## Cell surface glycoproteome of human B-cell acute lymphoblastic leukemia cell lines (1 to 249 of 749)

Surface glycoproteins of several human B-cell acute lymphoblastic leukemia (B-ALL) cell lines were tagged with biotin hydrazide after periodate oxidation. They were then captured on avidin beads and identified by label-free mass spectrometry. B-ALL arises from B-cell precursors in the bone marrow, so these lines represent an earlier stage of B-cell development than myeloma.

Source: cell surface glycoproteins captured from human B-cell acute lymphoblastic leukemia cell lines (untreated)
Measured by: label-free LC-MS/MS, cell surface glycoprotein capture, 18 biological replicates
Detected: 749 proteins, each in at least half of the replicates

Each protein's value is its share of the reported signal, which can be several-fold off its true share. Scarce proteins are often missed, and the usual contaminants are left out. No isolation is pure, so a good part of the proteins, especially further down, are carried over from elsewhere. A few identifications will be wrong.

Amino acid transporter heavy chain SLC3A2 (SLC3A2): 12%, usual location: apical cell membrane and cell membrane
Receptor-type tyrosine-protein phosphatase C (PTPRC): 5.7%, usual location: cell membrane and membrane raft
Transferrin receptor protein 1 (TFRC): 4.1%, usual location: cell membrane and melanosome
Basigin (BSG): 3.7%, usual location: melanosome and cell membrane
Sodium/potassium-transporting ATPase subunit beta-3 (ATP1B3): 3.3%, usual location: apical cell membrane and basolateral cell membrane
Leukosialin (SPN): 3.2%, usual location: membrane and cell projection
HLA class I histocompatibility antigen, A alpha chain (HLA-A): 3.1%, usual location: cell membrane and endoplasmic reticulum
Sodium/potassium-transporting ATPase subunit alpha-1 (ATP1A1): 2.1%, usual location: cell membrane and basolateral cell membrane
Integrin beta-1 (ITGB1): 2%, usual location: cell membrane and cell projection
Large neutral amino acids transporter small subunit 1 (SLC7A5): 1.9%, usual location: apical cell membrane and cell membrane
ADP-ribosyl cyclase/cyclic ADP-ribose hydrolase 1 (CD38): 1.9%, usual location: cell surface and membrane
Integrin alpha-4 (ITGA4): 1.9%, usual location: membrane
HLA class II histocompatibility antigen, DR alpha chain (HLA-DRA): 1.6%, usual location: cell membrane and endoplasmic reticulum
Neutral amino acid transporter B(0) (SLC1A5): 1.5%, usual location: cell membrane and melanosome
HLA class I histocompatibility antigen, B alpha chain (HLA-B): 1.3%, usual location: cell membrane and endoplasmic reticulum
Inactive tyrosine-protein kinase 7 (PTK7): 1.3%, found in 17 of 18, usual location: membrane and cell junction
Plexin-B2 (PLXNB2): 1%, usual location: cell membrane
Leukocyte surface antigen CD47 (CD47): 0.92%, usual location: cell membrane
CD44 antigen (CD44): 0.9%, found in 14 of 18, usual location: cell membrane and cell projection
Cell surface glycoprotein MUC18 (MCAM): 0.86%, found in 16 of 18, usual location: membrane
Sodium bicarbonate cotransporter 3 (SLC4A7): 0.84%, usual location: basolateral cell membrane and apical cell membrane
HLA class II histocompatibility antigen, DRB1 beta chain (HLA-DRB1): 0.83%, usual location: cell membrane and endoplasmic reticulum
Platelet endothelial cell adhesion molecule (PECAM1): 0.8%, found in 16 of 18, usual location: cell membrane and membrane raft
Integrin alpha-5 (ITGA5): 0.75%, usual location: cell membrane and cell junction
Multidrug resistance-associated protein 1 (ABCC1): 0.75%, usual location: cell membrane and basolateral cell membrane
Insulin receptor (INSR): 0.73%, usual location: cell membrane and late endosome
B-lymphocyte antigen CD19 (CD19): 0.7%, usual location: cell membrane and membrane raft
Choline transporter-like protein 2 (SLC44A2): 0.65%, usual location: cell membrane and mitochondrion
Intercellular adhesion molecule 2 (ICAM2): 0.62%, usual location: membrane and cell projection
CD99 antigen (CD99): 0.62%, usual location: membrane
Adhesion G protein-coupled receptor E5 (ADGRE5): 0.61%, usual location: cell membrane and secreted
Solute carrier family 12 member 2 (SLC12A2): 0.6%, usual location: basolateral cell membrane
Receptor-type tyrosine-protein phosphatase alpha (PTPRA): 0.58%, usual location: cell membrane and cell junction
Equilibrative nucleoside transporter 1 (SLC29A1): 0.58%, usual location: basolateral cell membrane and apical cell membrane
Solute carrier family 12 member 7 (SLC12A7): 0.57%, usual location: cell membrane
ATP-binding cassette sub-family C member 4 (ABCC4): 0.53%, usual location: basolateral cell membrane and apical cell membrane
Plexin-D1 (PLXND1): 0.52%, usual location: cell membrane and cell projection
Dolichyl-diphosphooligosaccharide--protein glycosyltransferase subunit 1 (RPN1): 0.5%, usual location: endoplasmic reticulum and melanosome
Neprilysin (MME): 0.49%, usual location: cell membrane
Neutral amino acid transporter A (SLC1A4): 0.47%, usual location: membrane and melanosome
Receptor-type tyrosine-protein kinase FLT3 (FLT3): 0.46%, usual location: membrane and endoplasmic reticulum
Neuroplastin (NPTN): 0.41%, usual location: cell membrane and postsynaptic density
Phospholipid-transporting ATPase IG (ATP11C): 0.39%, usual location: cell membrane and endoplasmic reticulum
Intercellular adhesion molecule 3 (ICAM3): 0.38%, found in 15 of 18, usual location: membrane
Disintegrin and metalloproteinase domain-containing protein 10 (ADAM10): 0.34%, usual location: cell membrane and Golgi
Immunoglobulin superfamily member 8 (IGSF8): 0.33%, usual location: cell membrane
Lymphocyte antigen 75 (LY75): 0.32%, found in 17 of 18, usual location: membrane
Metal transporter CNNM3 (CNNM3): 0.32%, usual location: cell membrane
Volume-regulated anion channel subunit LRRC8C (LRRC8C): 0.32%, usual location: cell membrane and endoplasmic reticulum
C-X-C chemokine receptor type 4 (CXCR4): 0.31%, usual location: cell membrane and cell junction
Anion exchange protein 2 (SLC4A2): 0.3%, usual location: apical cell membrane and basolateral cell membrane
Anoctamin-6 (ANO6): 0.3%, usual location: cell membrane
CD166 antigen (ALCAM): 0.29%, usual location: cell membrane and cell projection
Junctional adhesion molecule A (F11R): 0.29%, usual location: cell junction and tight junction
Equilibrative nucleobase transporter 1 (SLC43A3): 0.28%, usual location: basolateral cell membrane
Solute carrier family 2, facilitated glucose transporter member 1 (SLC2A1): 0.28%, usual location: cell membrane and melanosome
B-cell differentiation antigen CD72 (CD72): 0.28%, usual location: membrane
Piezo-type mechanosensitive ion channel component 1 (PIEZO1): 0.28%, usual location: endoplasmic reticulum and cell membrane
Semaphorin-4D (SEMA4D): 0.27%, usual location: cell membrane
Scavenger receptor class B member 1 (SCARB1): 0.27%, usual location: cell membrane and membrane
Embigin (EMB): 0.27%, usual location: cell membrane and synapse
Calnexin (CANX): 0.27%, usual location: endoplasmic reticulum and mitochondrion
Leucyl-cystinyl aminopeptidase (LNPEP): 0.26%, usual location: cell membrane and secreted
Sodium-coupled neutral amino acid transporter 5 (SLC38A5): 0.26%, usual location: cell membrane
Glycophorin-C (GYPC): 0.25%, usual location: cell membrane
B-cell receptor CD22 (CD22): 0.25%, usual location: cell membrane
Intercellular adhesion molecule 1 (ICAM1): 0.25%, usual location: membrane
Dystroglycan 1 (DAG1): 0.25%, usual location: secreted and extracellular space
Small ribosomal subunit protein RACK1 (RACK1): 0.24%, usual location: cell membrane and cytoplasm
Receptor-type tyrosine-protein phosphatase F (PTPRF): 0.24%, found in 16 of 18, usual location: membrane
Bone marrow stromal antigen 2 (BST2): 0.24%, usual location: Golgi and cell membrane
Neogenin (NEO1): 0.24%, found in 16 of 18, usual location: cell membrane
HLA class II histocompatibility antigen gamma chain (CD74): 0.23%, usual location: cell membrane and endoplasmic reticulum
High affinity cationic amino acid transporter 1 (SLC7A1): 0.21%, usual location: cell membrane
Nectin-2 (NECTIN2): 0.21%, usual location: cell membrane
Delta(14)-sterol reductase LBR (LBR): 0.21%, usual location: nucleus and endoplasmic reticulum
Volume-regulated anion channel subunit LRRC8D (LRRC8D): 0.21%, usual location: cell membrane and endoplasmic reticulum
Leukocyte-associated immunoglobulin-like receptor 1 (LAIR1): 0.2%, usual location: cell membrane
Plexin-C1 (PLXNC1): 0.2%, usual location: membrane
Cell cycle control protein 50A (TMEM30A): 0.19%, usual location: membrane and cell membrane
Lymphocyte function-associated antigen 3 (CD58): 0.19%, usual location: cell membrane
HLA class I histocompatibility antigen, alpha chain G (HLA-G): 0.19%, found in 11 of 18, usual location: cell membrane and endoplasmic reticulum
CD48 antigen (CD48): 0.18%, found in 15 of 18, usual location: cell membrane and membrane raft
Protein EVI2B (EVI2B): 0.18%, usual location: membrane
Metal cation symporter ZIP14 (SLC39A14): 0.18%, usual location: cell membrane and apical cell membrane
CD70 antigen (CD70): 0.17%, found in 16 of 18, usual location: cell membrane
Insulin-like growth factor 1 receptor (IGF1R): 0.17%, usual location: cell membrane
Zinc transporter ZIP10 (SLC39A10): 0.17%, usual location: cell membrane and apical cell membrane
Solute carrier family 25 member 3 (SLC25A3): 0.17%, usual location: mitochondrion
Volume-regulated anion channel subunit LRRC8A (LRRC8A): 0.17%, usual location: cell membrane and lysosome
Dolichyl-diphosphooligosaccharide--protein glycosyltransferase subunit 2 (RPN2): 0.17%, usual location: endoplasmic reticulum
Ephrin type-B receptor 4 (EPHB4): 0.17%, found in 17 of 18, usual location: cell membrane
HLA class II histocompatibility antigen, DP beta 1 chain (HLA-DPB1): 0.17%, usual location: cell membrane and endoplasmic reticulum
Interleukin-7 receptor subunit alpha (IL7R): 0.16%, usual location: cell membrane and secreted
Plexin-A1 (PLXNA1): 0.15%, usual location: cell membrane
Nectin-1 (NECTIN1): 0.15%, usual location: cell membrane and cell junction
Ras-related protein Rab-1B (RAB1B/RAB1C): 0.15%, usual location: cytoplasm and membrane
Melanotransferrin (MELTF): 0.14%, usual location: cell membrane
Tetraspanin-14 (TSPAN14): 0.14%, usual location: cell membrane
Endoglin (ENG): 0.14%, usual location: cell membrane
Sodium-dependent multivitamin transporter (SLC5A6): 0.14%, usual location: cell membrane and apical cell membrane
Fatty acid synthase (FASN): 0.13%, usual location: cytoplasm and melanosome
Non-selective voltage-gated ion channel VDAC2 (VDAC2): 0.13%, usual location: mitochondrion and membrane
Ras-related C3 botulinum toxin substrate 1 (RAC1): 0.13%, usual location: cell membrane and melanosome
Protein FAM234A (FAM234A): 0.12%, usual location: membrane
Sodium-coupled neutral amino acid symporter 1 (SLC38A1): 0.12%, usual location: cell membrane
NAD(P) transhydrogenase, mitochondrial (NNT): 0.12%, usual location: mitochondrion
Platelet-derived growth factor receptor beta (PDGFRB): 0.12%, usual location: cell membrane and cytoplasmic vesicle
Sodium/hydrogen exchanger 1 (SLC9A1): 0.12%, usual location: cell membrane and basolateral cell membrane
CD99 antigen-like protein 2 (CD99L2): 0.12%, usual location: cell membrane and cell junction
Proton-coupled zinc antiporter SLC30A1 (SLC30A1): 0.12%, usual location: cell membrane and basolateral cell membrane
ATPase family AAA domain-containing protein 3A (ATAD3A): 0.12%, usual location: mitochondrion
Solute carrier family 2, facilitated glucose transporter member 5 (SLC2A5): 0.12%, usual location: apical cell membrane and cell membrane
Metal transporter CNNM4 (CNNM4): 0.12%, usual location: cell membrane
Y+L amino acid transporter 2 (SLC7A6): 0.12%, usual location: cell membrane
Dolichyl-diphosphooligosaccharide--protein glycosyltransferase subunit STT3B (STT3B): 0.11%, usual location: endoplasmic reticulum
Leukocyte surface antigen CD53 (CD53): 0.11%, found in 16 of 18, usual location: cell membrane and cell junction
Neuropilin-1 (NRP1): 0.11%, found in 12 of 18, usual location: secreted and mitochondrion
HLA class II histocompatibility antigen, DP alpha 1 chain (HLA-DPA1): 0.11%, found in 14 of 18, usual location: cell membrane and endoplasmic reticulum
Solute carrier family 12 member 6 (SLC12A6): 0.11%, usual location: cell membrane and basolateral cell membrane
Receptor-type tyrosine-protein phosphatase gamma (PTPRG): 0.11%, usual location: membrane
Monocarboxylate transporter 1 (SLC16A1): 0.11%, usual location: cell membrane and basolateral cell membrane
Sodium-coupled neutral amino acid symporter 2 (SLC38A2): 0.11%, usual location: cell membrane
S-geranylgeranyl-glutathione receptor P2RY8 (P2RY8): 0.11%, usual location: cell membrane
Zinc transporter ZIP6 (SLC39A6): 0.11%, usual location: cell membrane and cell projection
Integrin alpha-L (ITGAL): 0.1%, usual location: cell membrane
Sarcoplasmic/endoplasmic reticulum calcium ATPase 2 (ATP2A2): 0.1%, usual location: endoplasmic reticulum and sarcoplasmic reticulum membrane
Choline transporter-like protein 1 (SLC44A1): 0.1%, usual location: cell membrane and mitochondrion
Sodium/potassium-transporting ATPase subunit alpha-3 (ATP1A3): 0.1%, found in 15 of 18, usual location: cell membrane
Butyrophilin subfamily 2 member A1 (BTN2A1): 0.1%, usual location: membrane
Very-long-chain enoyl-CoA reductase (TECR): 0.099%, usual location: endoplasmic reticulum
Dolichyl-diphosphooligosaccharide--protein glycosyltransferase subunit STT3A (STT3A): 0.099%, usual location: endoplasmic reticulum
High affinity copper uptake protein 1 (SLC31A1): 0.097%, found in 15 of 18, usual location: cell membrane and early endosome membrane
Myelin protein zero-like protein 1 (MPZL1): 0.097%, usual location: membrane
Lactadherin (MFGE8): 0.093%, usual location: membrane and secreted
Teneurin-4 (TENM4): 0.092%, usual location: cell membrane and cell projection
Neuronal growth regulator 1 (NEGR1): 0.091%, found in 12 of 18, usual location: cell membrane
Transmembrane protein 94 (TMEM94): 0.091%, found in 16 of 18, usual location: endoplasmic reticulum
Reduced folate transporter (SLC19A1): 0.09%, usual location: cell membrane and apical cell membrane
Cation-independent mannose-6-phosphate receptor (IGF2R): 0.09%, usual location: Golgi and endosome membrane
Mitochondrial 2-oxoglutarate/malate carrier protein (SLC25A11): 0.09%, usual location: mitochondrion
Pannexin-1 (PANX1): 0.089%, usual location: cell membrane and endoplasmic reticulum
Disintegrin and metalloproteinase domain-containing protein 17 (ADAM17): 0.089%, usual location: cell membrane
Integrin beta-2 (ITGB2): 0.088%, usual location: cell membrane and membrane raft
Cell adhesion molecule 4 (CADM4): 0.087%, usual location: membrane
Large neutral amino acids transporter small subunit 3 (SLC43A1): 0.083%, usual location: cell membrane and apical cell membrane
Transient receptor potential cation channel subfamily V member 2 (TRPV2): 0.083%, found in 17 of 18, usual location: cell membrane and cytoplasm
Serine/threonine-protein phosphatase PGAM5, mitochondrial (PGAM5): 0.082%, usual location: mitochondrion
Endoplasmic reticulum aminopeptidase 1 (ERAP1): 0.082%, usual location: endoplasmic reticulum
Cytochrome c oxidase subunit 2 (MT-CO2): 0.082%, usual location: mitochondrion
CD59 glycoprotein (CD59): 0.081%, found in 12 of 18, usual location: cell membrane and secreted
Membrane cofactor protein (CD46): 0.079%, usual location: cytoplasmic vesicle and secretory vesicle
Nuclear pore membrane glycoprotein 210 (NUP210): 0.077%, usual location: nucleus and nuclear pore complex
BOS complex subunit NOMO2 (NOMO2/NOMO3): 0.077%, usual location: endoplasmic reticulum
Nicastrin (NCSTN): 0.077%, usual location: membrane and cytoplasmic vesicle membrane
SLAM family member 5 (CD84): 0.075%, usual location: cell membrane
Non-selective voltage-gated ion channel VDAC3 (VDAC3): 0.074%, usual location: mitochondrion and membrane
116 kDa U5 small nuclear ribonucleoprotein component (EFTUD2): 0.073%, usual location: nucleus
Protocadherin-9 (PCDH9): 0.072%, found in 17 of 18, usual location: cell membrane
Guanine nucleotide-binding protein subunit alpha-13 (GNA13): 0.072%, usual location: cell membrane and melanosome
5'-nucleotidase (NT5E): 0.07%, found in 17 of 18, usual location: cell membrane
Sodium-dependent phosphate transporter 1 (SLC20A1): 0.07%, usual location: cell membrane
Dolichyl-diphosphooligosaccharide--protein glycosyltransferase 48 kDa subunit (DDOST): 0.066%, usual location: endoplasmic reticulum
Ephrin-B1 (EFNB1): 0.065%, usual location: cell membrane and membrane raft
Sphingosine 1-phosphate receptor 4 (S1PR4): 0.065%, usual location: cell membrane
CD151 antigen (CD151): 0.063%, usual location: cell membrane
Adenylate cyclase type 6 (ADCY6): 0.063%, found in 17 of 18, usual location: cell membrane and cell projection
Choline/ethanolamine transporter FLVCR1 (FLVCR1): 0.062%, usual location: cell membrane and mitochondrion
Claudin domain-containing protein 1 (CLDND1): 0.062%, usual location: cell junction and tight junction
Protein phosphatase 1 regulatory subunit 29 (ELFN2): 0.062%, found in 12 of 18, usual location: membrane
Dynamin-like GTPase OPA1, mitochondrial (OPA1): 0.062%, usual location: mitochondrion
Ephrin-B2 (EFNB2): 0.061%, found in 17 of 18, usual location: cell membrane and cell junction
Very-long-chain 3-oxoacyl-CoA reductase (HSD17B12): 0.061%, usual location: endoplasmic reticulum
P2X purinoceptor 7 (P2RX7): 0.061%, usual location: cell membrane
Plasma membrane calcium-transporting ATPase 4 (ATP2B4): 0.061%, usual location: cell membrane and cell projection
Interleukin-1 receptor accessory protein (IL1RAP): 0.06%, usual location: cell membrane and secreted
Lysosome-associated membrane glycoprotein 1 (LAMP1): 0.06%, usual location: lysosome and endosome membrane
Bone morphogenetic protein receptor type-2 (BMPR2): 0.06%, found in 17 of 18, usual location: cell membrane
Protein ERGIC-53 (LMAN1): 0.059%, usual location: endoplasmic reticulum and Golgi
Ras GTPase-activating-like protein IQGAP1 (IQGAP1): 0.059%, usual location: cell membrane and nucleus
Synaptophysin-like protein 1 (SYPL1): 0.057%, found in 17 of 18, usual location: cytoplasmic vesicle membrane and melanosome
Extended synaptotagmin-2 (ESYT2): 0.057%, usual location: cell membrane and endoplasmic reticulum
Proton-activated chloride channel (PACC1): 0.057%, usual location: cell membrane
Sideroflexin-1 (SFXN1): 0.056%, usual location: mitochondrion
Low affinity immunoglobulin gamma Fc region receptor II-a (FCGR2A): 0.056%, found in 17 of 18, usual location: cell membrane
G-protein coupled receptor-associated protein LMBRD2 (LMBRD2): 0.056%, usual location: cell membrane
Polyamine-transporting ATPase 13A3 (ATP13A3): 0.055%, usual location: recycling endosome membrane and early endosome membrane
Endothelial cell-selective adhesion molecule (ESAM): 0.055%, found in 14 of 18, usual location: cell junction and adherens junction
Cationic amino acid transporter 3 (SLC7A3): 0.055%, found in 9 of 18, usual location: cell membrane
Electrogenic aspartate/glutamate antiporter SLC25A12, mitochondrial (SLC25A12): 0.054%, usual location: mitochondrion
Tricarboxylate transport protein, mitochondrial (SLC25A1): 0.054%, usual location: mitochondrion
Sodium/myo-inositol cotransporter (SLC5A3): 0.054%, usual location: apical cell membrane and basolateral cell membrane
Metal cation symporter ZIP8 (SLC39A8): 0.053%, usual location: cell membrane and lysosome
Vesicular integral-membrane protein VIP36 (LMAN2): 0.052%, usual location: endoplasmic reticulum and Golgi
Autophagy-related protein 9A (ATG9A): 0.051%, usual location: preautophagosomal structure membrane and cytoplasmic vesicle
Lamina-associated polypeptide 2, isoform alpha (TMPO): 0.049%, usual location: nucleus and chromosome
Cation-dependent mannose-6-phosphate receptor (M6PR): 0.049%, usual location: lysosome
ICOS ligand (ICOSLG): 0.049%, usual location: cell membrane
Copper-transporting ATPase 1 (ATP7A): 0.049%, usual location: Golgi and cell membrane
Allergin-1 (MILR1): 0.049%, usual location: cell membrane
Integrin beta-7 (ITGB7): 0.048%, found in 15 of 18, usual location: cell membrane
Mitochondrial carrier homolog 2 (MTCH2): 0.048%, usual location: mitochondrion
Podocalyxin (PODXL): 0.048%, usual location: apical cell membrane and cell projection
Sodium- and chloride-dependent taurine transporter (SLC6A6): 0.048%, usual location: cell membrane
Solute carrier family 2, facilitated glucose transporter member 3 (SLC2A3/SLC2A14): 0.047%, found in 15 of 18, usual location: cell membrane and perikaryon
Receptor-type tyrosine-protein phosphatase eta (PTPRJ): 0.047%, usual location: cell membrane and cell projection
CD109 antigen (CD109): 0.047%, found in 15 of 18, usual location: cell membrane
Endoplasmic reticulum-Golgi intermediate compartment protein 1 (ERGIC1): 0.047%, usual location: endoplasmic reticulum and Golgi
Extended synaptotagmin-1 (ESYT1): 0.045%, usual location: endoplasmic reticulum and cell membrane
Protein sidekick-2 (SDK2): 0.045%, found in 14 of 18, usual location: cell membrane and synapse
Long-chain-fatty-acid--CoA ligase 4 (ACSL4): 0.045%, found in 14 of 18, usual location: mitochondrion and peroxisome
Transmembrane channel-like protein 8 (TMC8): 0.045%, usual location: endoplasmic reticulum and Golgi
SUN domain-containing protein 2 (SUN2): 0.044%, usual location: nucleus and endosome membrane
Small cell adhesion glycoprotein (SMAGP): 0.044%, found in 12 of 18, usual location: cell membrane and cytoplasmic vesicle membrane
Solute carrier family 26 member 6 (SLC26A6): 0.044%, usual location: cell membrane and apical cell membrane
Phospholipid-transporting ATPase IA (ATP8A1): 0.044%, usual location: cytoplasmic vesicle and secretory vesicle
Scavenger receptor class F member 1 (SCARF1): 0.044%, usual location: membrane
Major prion protein (PRNP): 0.044%, found in 15 of 18, usual location: cell membrane and Golgi
BOS complex subunit NCLN (NCLN): 0.043%, usual location: endoplasmic reticulum
Butyrophilin subfamily 3 member A1 (BTN3A1): 0.043%, usual location: cell membrane
Kin of IRRE-like protein 1 (KIRREL1): 0.043%, found in 15 of 18, usual location: cell membrane
Cadherin EGF LAG seven-pass G-type receptor 2 (CELSR2): 0.043%, usual location: cell membrane
Annexin A2 (ANXA2/ANXA2P2): 0.043%, usual location: secreted and extracellular space
Integrin alpha-2 (ITGA2): 0.043%, found in 15 of 18, usual location: membrane
Protein FAM171A2 (FAM171A2): 0.043%, usual location: membrane
Polypeptide N-acetylgalactosaminyltransferase 2 (GALNT2): 0.042%, usual location: Golgi and secreted
Flotillin-2 (FLOT2): 0.042%, usual location: cell membrane and membrane
Small ribosomal subunit protein uS2 (RPSA): 0.042%, usual location: cell membrane and cytoplasm
Nck-associated protein 1-like (NCKAP1L): 0.042%, usual location: cell membrane and cytoplasm
Transmembrane 9 superfamily member 3 (TM9SF3): 0.042%, usual location: membrane
E3 ubiquitin-protein ligase UBR4 (UBR4): 0.042%, usual location: cytoplasm and cytoskeleton
Cadherin-4 (CDH4): 0.041%, found in 9 of 18, usual location: cell membrane
Mitochondrial inner membrane m-AAA protease component AFG3L2 (AFG3L2): 0.041%, usual location: mitochondrion
TGF-beta receptor type-2 (TGFBR2): 0.041%, usual location: cell membrane and membrane raft
Lysosome membrane protein 2 (SCARB2): 0.041%, usual location: lysosome
Endoplasmic reticulum aminopeptidase 2 (ERAP2): 0.041%, usual location: endoplasmic reticulum
Signaling threshold-regulating transmembrane adapter 1 (SIT1): 0.041%, found in 14 of 18, usual location: cell membrane
Transmembrane protein 33 (TMEM33): 0.041%, usual location: endoplasmic reticulum and melanosome
ATP-binding cassette sub-family D member 3 (ABCD3): 0.041%, usual location: peroxisome
Adhesion G protein-coupled receptor A3 (ADGRA3): 0.04%, found in 16 of 18, usual location: membrane
Erlin-2 (ERLIN2): 0.04%, usual location: endoplasmic reticulum
Adenylate cyclase type 3 (ADCY3): 0.04%, usual location: cell membrane and cytoplasm
Protein transport protein Sec61 subunit alpha isoform 1 (SEC61A1): 0.04%, usual location: endoplasmic reticulum
Golgi apparatus protein 1 (GLG1): 0.04%, usual location: Golgi and cytoplasm
Flotillin-1 (FLOT1): 0.04%, usual location: cell membrane and endosome
Kinase D-interacting substrate of 220 kDa (KIDINS220): 0.04%, usual location: membrane and late endosome
Adenylate cyclase type 9 (ADCY9): 0.039%, usual location: cell membrane
Transmembrane channel-like protein 6 (TMC6): 0.039%, usual location: endoplasmic reticulum and Golgi
Transmembrane protein 237 (TMEM237): 0.039%, found in 17 of 18, usual location: membrane and cell projection

Pan-leukocyte and B-precursor markers are prominent, including CD45 (PTPRC), leukosialin (SPN, CD43), CD19, neprilysin (MME, CD10), FLT3 and the IL-7 receptor alpha chain. As in other glycoprotein captures, some ER membrane proteins such as RPN1 are also recovered. Values are each protein's share of the summed intensity, not absolute amounts, and the replicates are repeat cultures of a few cell lines rather than separate individuals.